## Drosophila melanogaster GTPase activating protein and centrosome-associated, isoform B (GAPcenA)

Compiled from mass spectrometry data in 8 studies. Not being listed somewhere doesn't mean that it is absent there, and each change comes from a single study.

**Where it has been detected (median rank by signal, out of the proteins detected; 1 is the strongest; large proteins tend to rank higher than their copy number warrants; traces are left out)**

S2R+ cells — rank 1900 of 4200 (1 study)
prepupa — rank 2600 of 6900 (1 study)
larva — rank 2400 of 5000 (1 study)
testis — rank 2900 of 5700 (1 study)
head — rank 3300 of 5800 (2 studies, 3100 to 3500)

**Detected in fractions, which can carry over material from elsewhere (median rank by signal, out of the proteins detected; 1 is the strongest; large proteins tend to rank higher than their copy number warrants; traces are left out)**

S2 cells, lipid droplets — rank 1200 of 4100 (1 study)

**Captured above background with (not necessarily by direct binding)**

immunoprecipitates from synaptosome preparations of adult Drosophila melanogaster heads | anti-BRP immunoprecipitation vs IgG control | 12x (n=4)
anti-GFP pull-downs from salivary glands of third instar Drosophila melanogaster larvae | MIM-Emerald pull-down vs yw control pull-down | 5.1x (n=4)